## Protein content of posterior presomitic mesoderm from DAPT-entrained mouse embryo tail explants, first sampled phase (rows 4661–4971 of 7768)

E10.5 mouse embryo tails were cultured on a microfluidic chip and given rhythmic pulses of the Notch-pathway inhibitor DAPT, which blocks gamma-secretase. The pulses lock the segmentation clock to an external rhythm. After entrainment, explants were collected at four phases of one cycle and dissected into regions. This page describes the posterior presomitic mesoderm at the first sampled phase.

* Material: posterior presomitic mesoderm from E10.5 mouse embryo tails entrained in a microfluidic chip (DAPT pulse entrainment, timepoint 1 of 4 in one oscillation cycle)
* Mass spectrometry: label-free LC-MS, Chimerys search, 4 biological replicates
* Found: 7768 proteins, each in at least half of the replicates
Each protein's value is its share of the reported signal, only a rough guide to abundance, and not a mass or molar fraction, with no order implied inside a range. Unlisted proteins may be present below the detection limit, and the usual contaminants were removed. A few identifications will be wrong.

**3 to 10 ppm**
Abhd14b (Protein ABHD14B) [E9QN99]; Abhd16a (Phosphatidylserine lipase ABHD16A) [Q9Z1Q2]; Acot8 (Acyl-CoA thioesterase 8, isoform CRA_c) [Q3U965]; Acvr2b (Activin receptor type-2B) [P27040]; Ahsg (Alpha-2-HS-glycoprotein) [P29699]; Ajuba (LIM domain-containing protein ajuba) [Q91XC0]; Ak6 (Adenylate kinase isoenzyme 6) [Q8VCP8]; Akap10 (A-kinase anchor protein 10, mitochondrial) [O88845]; Akap11 (A kinase (PRKA) anchor protein 11) [E9Q777]; Akirin2 (Akirin-2) [B1AXD8].
Akr1c19 (Aldo-keto reductase family 1, member C19) [G3X9Y6]; Alkbh7 (Alpha-ketoglutarate-dependent dioxygenase alkB homolog 7, mitochondrial) [Q9D6Z0]; Anapc10 (Anaphase-promoting complex subunit 10) [Q8K2H6]; Ankrd52 (Serine/threonine-protein phosphatase 6 regulatory ankyrin repeat subunit C) [Q8BTI7]; Anxa11 (Annexin A11) [P97384]; Apc (Adenomatosis polyposis coli) [B2RUG9]; Appbp2 (Amyloid protein-binding protein 2) [Q9DAX9]; Arfip2 (Arfaptin-2) [Q8K221]; Ascc2 (Activating signal cointegrator 1 complex subunit 2) [Q91WR3]; Atf2 (Cyclic AMP-dependent transcription factor ATF-2) [P16951].
Atg3 (Ubiquitin-like-conjugating enzyme ATG3) [Q9CPX6]; Atp6ap1 (MFLJ00383 protein) [Q571E2]; Bcl2l1 (Bcl-x-gamma) [O35843]; Bcl9 (B-cell CLL/lymphoma 9 protein) [Q9D219]; Braf (Serine/threonine-protein kinase B-raf) [P28028]; Brat1 (BRCA1-associated ATM activator 1) [E9QLK3]; Brd9 (Bromodomain-containing protein 9) [A0A0R4J175]; Brpf1 (Peregrin) [B2RRD7]; Bsdc1 (BSD domain-containing protein 1) [Q80Y55]; Camk1 (Calcium/calmodulin-dependent protein kinase I) [Q3UY68].
Cbr4 (3-oxoacyl-[acyl-carrier-protein] reductase) [Q91VT4]; Ccdc97 (Coiled-coil domain-containing protein 97) [Q9DBT3]; Cd276 (CD276 antigen) [Q8VE98]; Cdc20 (Cell division cycle protein 20 homolog) [Q9JJ66]; Cdc7 (Cell division cycle 7-related protein kinase) [Q9Z0H0]; Cdca3 (Cell division cycle-associated protein 3) [Q99M54]; Cdh6 (Cadherin-6) [P97326]; Cdx4 (Homeobox protein CDX-4) [Q07424]; Cenpc (Centromere protein C) [P49452]; Cep78 (Centrosomal protein of 78 kDa) [Q6IRU7].
Cercam (Inactive glycosyltransferase 25 family member 3) [A3KGW5]; Cfap36 (Cilia- and flagella-associated protein 36) [Q8C6E0]; Chchd1 (Small ribosomal subunit protein mS37) [Q9CQA6]; Chd1l (Chromodomain-helicase-DNA-binding protein 1-like) [Q9CXF7]; Chkb (Choline/ethanolamine kinase) [O55229]; Chm (Rab proteins geranylgeranyltransferase component A 1) [Q9QXG2]; Ciao2a (Cytosolic iron-sulfur assembly component 2A) [Q9DCL2]; Ckap2l (Cytoskeleton-associated protein 2-like) [Q7TS74]; Clasrp (CLK4-associating serine/arginine rich protein) [Q8CFC7]; Cnot8 (CCR4-NOT transcription complex subunit 8) [Q9D8X5].
Coa3 (Cytochrome c oxidase assembly factor 3 homolog, mitochondrial) [Q9D2R6]; Col2a1 (Collagen alpha-1(II) chain) [P28481]; Commd1 (COMM domain containing 1) [A2RSF1]; Commd8 (COMM domain containing 8) [Q4QQP1]; Coq6 (Ubiquinone biosynthesis monooxygenase COQ6, mitochondrial) [Q8R1S0]; Cr1l (Complement component receptor 1-like protein) [Q64735]; Ctu1 (Cytoplasmic tRNA 2-thiolation protein 1) [Q99J10]; Cxxc5 (CXXC-type zinc finger protein 5) [Q91WA4]; Dennd5b (DENN domain-containing protein 5B) [A2RSQ0]; Dffa (DNA fragmentation factor subunit alpha) [O54786].
Dgkz (Diacylglycerol kinase) [A2AHK0]; Dhps (Deoxyhypusine synthase) [Q3TXU5]; Dhx40 (Probable ATP-dependent RNA helicase DHX40) [Q6PE54]; Dis3l (DIS3-like exonuclease 1) [Q8C0S1]; Dmtn (Dematin) [Q9WV69]; Dnm1 (Dynamin-1) [P39053]; Dusp3 (Dual-specificity protein phosphatase 3) [B1AQF4]; Dusp4 (Dual specificity protein phosphatase 4) [Q8BFV3]; Dxo (DOM-3 homolog Z (C. elegans), isoform CRA_a) [A0A0R4J288]; Dym (Dymeclin) [Q8CHY3].
E2f4 (Transcription factor E2F4) [Q8R0K9]; E2f5 (Transcription factor E2F5) [Q61502]; Edil3 (EGF-like repeat and discoidin I-like domain-containing protein 3) [O35474]; Eml3 (Echinoderm microtubule-associated protein-like 3) [Q8VC03]; Epha1 (Ephrin type-A receptor 1) [Q60750]; Erf (ETS domain-containing transcription factor ERF) [A0A0R4J0I0]; Exoc2 (Exocyst complex component 2) [Q9D4H1]; Exoc6b (Exocyst complex component 6B) [A6H5Z3]; F11r (Junctional adhesion molecule A) [O88792]; Fam133b (Protein FAM133B) [Q9CVI2].
Fancl (E3 ubiquitin-protein ligase FANCL) [Q9CR14]; Fbxo11 (F-box only protein 11) [Q7TPD1]; Fbxo5 (F-box only protein 5) [Q7TSG3]; Fhip2b (FHF complex subunit HOOK-interacting protein 2B) [Q80YR2]; Fra10ac1 (Protein FRA10AC1 homolog) [Q8BP78]; Ftsj1 (tRNA (cytidine(32)/guanosine(34)-2'-O)-methyltransferase) [Q8CBC7]; Fyco1 (FYVE and coiled-coil domain-containing protein 1) [Q8VDC1]; Gabarap (Gamma-aminobutyric acid receptor associated protein, isoform CRA_c) [A0A1S6GWH0]; Galt (Galactose-1-phosphate uridylyltransferase) [Q03249]; Gclc (Glutamate-cysteine ligase, catalytic subunit, isoform CRA_c) [Q3TEF1].
Gemin8 (Gem-associated protein 8) [Q8BHE1]; Gfer (FAD-linked sulfhydryl oxidase ALR) [P56213]; Gm20671 (Uncharacterized protein) [F6TVX7]; Gm49948 (Immunoglobulin superfamily member 5) [D3YXH0]; Gmppa (Putative uncharacterized protein) [Q3UNC0]; Gnai1 (Guanine nucleotide-binding protein G(i) subunit alpha-1) [B2RSH2]; Gon4l (GON-4-like protein) [Q9DB00]; Gpam (MKIAA1560 protein) [Q69ZG4]; Gpatch1 (G patch domain-containing protein 1) [Q9DBM1]; Gprasp1 (G-protein coupled receptor-associated sorting protein 1) [Q5U4C1].
Grip1 (Glutamate receptor-interacting protein 1) [Q6GQT7]; Gtf2h2 (General transcription factor II H, polypeptide 2, isoform CRA_a) [Q91YN8]; Gulp1 (PTB domain-containing engulfment adapter protein 1) [Q8K2A1]; Gys1 (Glycogen [starch] synthase, muscle) [Q9Z1E4]; Habp4 (Intracellular hyaluronan-binding protein 4) [E9QKB2]; Hdgfl3 (Hepatoma-derived growth factor-related protein 3) [Q9JMG7]; Helb (DNA helicase B) [Q6NVF4]; Hexa (Beta-hexosaminidase subunit alpha) [P29416]; Hip1r (MKIAA0655 protein) [Q6ZQ77]; Hmgn3 (High mobility group nucleosome-binding domain-containing protein 3) [A0A087WSB8].
Hspb8 (Heat shock protein beta-8) [Q9JK92]; Ifi30 (Gamma-interferon-inducible lysosomal thiol reductase) [Q9ESY9]; Ift122 (Intraflagellar transport protein 122 homolog) [Q6NWV3]; Ift25 (Intraflagellar transport protein 25 homolog) [Q9D6H2]; Ift80 (Intraflagellar transport protein 80 homolog) [Q8K057]; Ift81 (Intraflagellar transport protein 81 homolog) [O35594]; Igsf8 (Immunoglobulin superfamily member 8) [A0A0R4J117]; Inka1 (PAK4-inhibitor INKA1) [Q9CX62]; Inpp1 (Inositol polyphosphate 1-phosphatase) [P49442]; Iqsec1 (IQ motif and SEC7 domain-containing protein 1) [A0A1D5RM83].
Isca2 (Iron-sulfur cluster assembly 2 homolog, mitochondrial) [Q9DCB8]; Jade3 (Protein Jade-3) [A0A140T8R5]; Kdm2b (Lysine-specific demethylase 2B) [Q6P1G2]; Kdm6a (Lysine-specific demethylase 6A) [O70546]; Kiaa2013 (Uncharacterized protein KIAA2013) [Q91X21]; Kif14 (Kif14 protein) [B2RY84]; Kirrel1 (Kin of IRRE-like protein 1) [Q80W68]; Kras (Kras protein) [Q5J7N1]; Kyat3 (Kynurenine--oxoglutarate transaminase 3) [Q71RI9]; Lactb (Lactamase, beta) [B2RWI2].
Lamb2 (Laminin subunit beta-2) [Q61292]; Lamtor3 (Ragulator complex protein LAMTOR3) [O88653]; Lamtor5 (Ragulator complex protein LAMTOR5) [G3UW70]; Lclat1 (Lclat1 protein) [B0V2Q7]; Ldlr (Low-density lipoprotein receptor) [P35951]; Lin28b (Protein lin-28 homolog B) [Q45KJ6]; Llgl2 (Lethal(2) giant larvae protein homolog 2) [J3QJU5]; Ly75 (Lymphocyte antigen 75) [A2AW86]; Lyrm2 (LYR motif-containing protein 2) [Q8R033]; Lyrm4 (LYR motif-containing protein 4) [Q8K215].
Man1a2 (Mannosyl-oligosaccharide 1,2-alpha-mannosidase IB) [P39098]; Mapk12 (Mitogen-activated protein kinase 12) [O08911]; Med10 (Mediator of RNA polymerase II transcription subunit 10) [Q9CXU0]; Med27 (Mediator of RNA polymerase II transcription subunit 27) [Q9DB40]; Med28 (Mediator of RNA polymerase II transcription subunit 28) [Q920D3]; Med29 (Mediator of RNA polymerase II transcription subunit 29) [Q9DB91]; Mettl2 (tRNA N(3)-cytidine methyltransferase METTL2) [Q8BMK1]; Mettl5 (rRNA N(6)-adenosine-methyltransferase METTL5) [Q8K1A0]; Mettl6 (tRNA N(3)-cytidine methyltransferase METTL6) [Q8BVH9]; Mgat2 (Putative uncharacterized protein) [Q3TXN3].
Mief1 (Smith-Magenis syndrome chromosome region, candidate 7-like (Human)) [B2RPW2]; Mob2 (MOB kinase activator 2) [A0A1B0GR18]; Mpnd (MPN domain-containing protein) [Q3TV65]; Mrpl50 (Large ribosomal subunit protein mL50) [Q8VDT9]; Mrpl55 (Large ribosomal subunit protein mL55) [Q9CZ83]; Msantd2 (Myb/SANT-like DNA-binding domain-containing protein 2) [Q6NZR2]; Msgn1 (Mesogenin-1) [Q9JK54]; Mtcl3 (Microtubule cross-linking factor 3) [Q6NZL0]; Mtres1 (Protein 1700021F05Rik) [D3Z316]; Ndufb2 (NADH dehydrogenase [ubiquinone] 1 beta subcomplex subunit 2, mitochondrial) [Q9CPU2].
Nin (Ninein) [Q61043]; Nkap (NF-kappa-B-activating protein) [Q9D0F4]; Noa1 (Nitric oxide-associated protein 1) [Q9JJG9]; Npc1 (NPC intracellular cholesterol transporter 1) [O35604]; Nsmaf (Protein FAN) [O35242]; Nt5c (5'(3')-deoxyribonucleotidase, cytosolic type) [Q9JM14]; Ophn1 (Putative uncharacterized protein) [Q8C4C7]; Otud7b (OTU domain-containing protein 7B) [B2RUR8]; Pcgf2 (Polycomb group RING finger protein 2) [P23798]; Pdpk1 (3-phosphoinositide-dependent protein kinase 1) [Q9Z2A0].
Pdrg1 (Putative uncharacterized protein) [Q3UKN2]; Peli2 (E3 ubiquitin-protein ligase pellino homolog 2) [E9QPQ6]; Pex11b (Peroxisomal membrane protein 11B) [Q9Z210]; Pex5 (Peroxisomal targeting signal 1 receptor) [O09012]; Pex6 (Peroxisomal ATPase PEX6) [Q99LC9]; Pgghg (Protein-glucosylgalactosylhydroxylysine glucosidase) [Q8BP56]; Pi4kb (Phosphatidylinositol 4-kinase beta) [E9Q8A3]; Pigx (Phosphatidylinositol-glycan biosynthesis class X protein) [F7DFD7]; Pik3r1 (Phosphatidylinositol 3-kinase regulatory subunit alpha) [P26450]; Pimreg (Protein PIMREG) [Q8BFY7].
Pinx1 (PIN2/TERF1-interacting telomerase inhibitor 1) [Q9CZX5]; Plekha7 (Pleckstrin homology domain-containing family A member 7) [A0A0U1RPA0]; Plekhg1 (Pleckstrin homology domain-containing, family G (with RhoGef domain) member 1) [F6S200]; Plxna2 (Plexin-A2) [P70207]; Pms2 (Mismatch repair endonuclease PMS2) [P54279]; Pole3 (DNA polymerase epsilon subunit 3) [A0A0R4J091]; Polr2m (DNA-directed RNA polymerase II subunit GRINL1A) [Q6P6I6]; Pop4 (Ribonuclease P protein subunit p29) [Q9CR08]; Ppp1r12c (Protein phosphatase 1 regulatory subunit 12C) [Q3UMT1]; Ppp2r2d (Serine/threonine-protein phosphatase 2A 55 kDa regulatory subunit B delta isoform) [Q925E7].
Ppp2r3a (3222402P14Rik protein) [B2RXC8]; Ppp2r5c (Serine/threonine-protein phosphatase 2A 56 kDa regulatory subunit gamma isoform) [Q60996]; Prdm10 (PR domain zinc finger protein 10) [Q3UTQ7]; Prkacb (cAMP-dependent protein kinase catalytic subunit beta) [P68181]; Ptcd2 (Pentatricopeptide repeat-containing protein 2, mitochondrial) [Q8R3K3]; Ptgs1 (Prostaglandin G/H synthase 1) [P22437]; Ptprg (Receptor-type tyrosine-protein phosphatase gamma) [F8VQD7]; Ptprs (Receptor-type tyrosine-protein phosphatase S) [B0V2N1]; Pus3 (tRNA pseudouridine(38/39) synthase) [Q9JI38]; Pxylp1 (2-phosphoxylose phosphatase 1) [Q8BHA9].
Q5EBG8 (Uncharacterized protein C1orf50 homolog); Q8C5K5 (Uncharacterized protein CXorf38 homolog); Q9CWU4 (UPF0690 protein C1orf52 homolog); Rab22a (Ras-related protein Rab-22A) [P35285]; Rab23 (Putative uncharacterized protein) [Q9D4I9]; Rab5b (small monomeric GTPase) [Q0PD56]; Rasa2 (Putative uncharacterized protein) [Q3U405]; Rbms2 (RNA-binding motif, single-stranded-interacting protein 2) [Q8VC70]; Rbsn (Rabenosyn-5) [Q80Y56]; Rc3h1 (Roquin-1) [Q4VGL6].
Rexo2 (Putative uncharacterized protein) [Q3T9B4]; Rp2 (Protein XRP2) [Q9EPK2]; Rp9 (Retinitis pigmentosa 9 protein) [Q3UK75]; Rps6ka2 (Ribosomal protein S6 kinase) [Q7TPD5]; Rps6kb1 (Ribosomal protein S6 kinase) [Q3UXD8]; Rsl24d1 (Probable ribosome biogenesis protein RLP24) [Q5EBK7]; Samd1 (Sterile alpha motif domain-containing protein 1) [D3YXK1]; Sapcd2 (Suppressor APC domain-containing protein 2) [Q9D818]; Scamp1 (Secretory carrier-associated membrane protein) [Q3TD71]; Sco1 (Protein SCO1 homolog, mitochondrial) [Q5SUD5].
Sdc2 (Syndecan-2) [P43407]; Sdf2 (Stromal cell-derived factor 2) [A0A0R4IZW9]; Sec24d (Sec24 related gene family, member D (S. cerevisiae)) [Q6NXL1]; Selenon (Selenoprotein N) [D3Z2R5]; Sema4b (Semaphorin-4B) [Q62179]; Sestd1 (SEC14 domain and spectrin repeat-containing protein 1) [Q80UK0]; Sgo1 (Shugoshin 1) [Q9CXH7]; Shf (SH2 domain-containing adapter protein F) [A2AQ87]; Slc4a7 (Anion exchange protein) [J9RV59]; Slc7a6os (Probable RNA polymerase II nuclear localization protein SLC7A6OS) [Q7TPE5].
Slmap (Sarcolemmal membrane-associated protein) [Q3URD3]; Smad2 (Mothers against decapentaplegic homolog 2) [Q62432]; Smap2 (Stromal membrane-associated protein 2) [Q7TN29]; Smarca2 (Probable global transcription activator SNF2L2) [H3BLH0]; Snapin (SNARE-associated protein Snapin) [Q3UY32]; Soat1 (O-acyltransferase) [Q06EZ3]; Sox2 (Transcription factor SOX-2) [P48432]; Spag5 (Sperm-associated antigen 5) [Q7TME2]; Specc1 (Cytospin-B) [A0A0J9YUR2]; Spry4 (Protein sprouty homolog 4) [Q9WTP2].
Ssna1 (Microtubule nucleation factor SSNA1) [Q9JJ94]; Stard10 (Stard10 protein) [Q66JR2]; Stx6 (Putative uncharacterized protein) [Q3TX70]; Stx7 (Syntaxin-7) [O70439]; Sufu (Suppressor of fused homolog) [Q9Z0P7]; Sypl1 (Synaptophysin-like protein 1) [O09117]; Szrd1 (SUZ RNA-binding domain-containing) [Q6NXN1]; Tacc1 (Transforming acidic coiled-coil-containing protein 1) [F8VQ95]; Taf4 (TATA-box-binding protein-associated factor 4) [E9QAP7]; Taok2 (Serine/threonine-protein kinase TAO2) [Q6ZQ29].
Tasor2 (Protein TASOR 2) [Q5DTT3]; Tbc1d10b (TBC1 domain family member 10B) [Q8BHL3]; Tbc1d4 (TBC1 domain family member 4) [Q8BYJ6]; Tbl1xr1 (F-box-like/WD repeat-containing protein TBL1XR1) [Q8BHJ5]; Tbp (TATA box binding protein, isoform CRA_a) [Q6RI65]; Tbpl1 (TATA box-binding protein-like 1) [P62340]; Tcf25 (Ribosome quality control complex subunit TCF25) [Q8R3L2]; Tcf4 (Transcription factor 4) [Q60722]; Tcf7 (Transcription factor 7) [Q00417]; Tdg (G/T mismatch-specific thymine DNA glycosylase) [P56581].
Tenm3 (Odd Oz/ten-m homolog 3 (Drosophila)) [G3X907]; Tgfbr1 (Receptor protein serine/threonine kinase) [Q4FJL1]; Timm10b (Mitochondrial import inner membrane translocase subunit Tim10 B) [Q9WV96]; Tmem131l (Transmembrane protein 131-like) [Q3U3D7]; Tmem263 (Transmembrane protein 263) [Q9DAM7]; Tmem9 (Proton-transporting V-type ATPase complex assembly regulator TMEM9) [Q9CR23]; Tnrc6a (Trinucleotide repeat-containing gene 6A protein) [Q3UHK8]; Tns3 (Tensin-3) [Q5SSZ5]; Top3a (DNA topoisomerase) [Q5NCT2]; Tpd52l1 (Tpd52l1 protein) [B2RUC1].
Trappc1 (Trafficking protein particle complex 1, isoform CRA_b) [Q14BF8]; Trappc11 (Trafficking protein particle complex subunit 11) [B2RXC1]; Trappc2l (Trafficking protein particle complex subunit 2-like protein) [Q9JME7]; Trim25 (E3 ubiquitin/ISG15 ligase TRIM25) [Q61510]; Trim26 (Tripartite motif-containing protein 26) [J3QN94]; Trim29 (Tripartite motif-containing protein 29) [Q8R2Q0]; Trim44 (Tripartite motif-containing protein 44) [Q9QXA7]; Tro (Tro protein) [Q6DIC6]; Trp53i11 (Tumor protein p53-inducible protein 11) [Q4QQM4]; Trub1 (Pseudouridylate synthase TRUB1) [Q8C0D0].
Tsc22d1 (TSC22 domain family protein 1) [E9QLZ1]; Ttc21b (Tetratricopeptide repeat protein 21B) [Q0HA38]; Txnrd3 (Thioredoxin reductase 3) [Q99MD6]; Ubr1 (E3 ubiquitin-protein ligase UBR1) [O70481]; Urb2 (URB2 ribosome biogenesis 2 homolog (S. cerevisiae)) [E9Q7L1]; Use1 (Vesicle transport protein USE1) [E9Q496]; Vamp7 (Vesicle-associated membrane protein 7) [P70280]; Vgll4 (Putative uncharacterized protein) [Q3TQI9]; Vill (Villin-like protein) [G5E8C6]; Vps41 (Vacuolar protein sorting-associated protein 41 homolog) [Q5KU39].
Vps50 (Syndetin) [Q8CI71]; Vps52 (Vacuolar protein sorting 52) [A0A068BGT0]; Wdr35 (WD repeat-containing protein 35) [Q8BND3]; Wnt6 (Protein Wnt-6) [P22727]; Wwc1 (Protein KIBRA) [Q5SXA9]; Xpc (DNA repair protein complementing XP-C cells homolog) [P51612]; Xxylt1 (Xyloside xylosyltransferase 1) [Q3U4G3]; Ythdc2 (3'-5' RNA helicase YTHDC2) [B2RR83]; Zcchc9 (Zinc finger CCHC domain-containing protein 9) [Q8R1J3]; Zeb2 (Zinc finger E-box-binding homeobox 2) [A0A0M3HEP2].
Zfp101 (Zinc finger protein 101) [Q8BP18]; Zfp444 (Zinc finger protein 444) [Q3TDV8]; Zfyve1 (Putative uncharacterized protein) [Q3UT32]; Zmat5 (Zinc finger matrin-type protein 5) [Q9CQR5]; Zmym1 (Zinc finger, MYM domain containing 1) [Q3TJB1]; Znf451 (E3 SUMO-protein ligase ZNF451) [Q8C0P7]; Znf48 (Zinc finger protein 48) [Q3US17]; Znf608 (Zinc finger protein 608) [Q56A10]; Znf618 (Zinc finger protein 618) [Q80YY7]; Znf865 (Zinc finger protein 865) [Q3U3I9].
Znhit3 (Zinc finger HIT domain-containing protein 3) [Q9CQK1].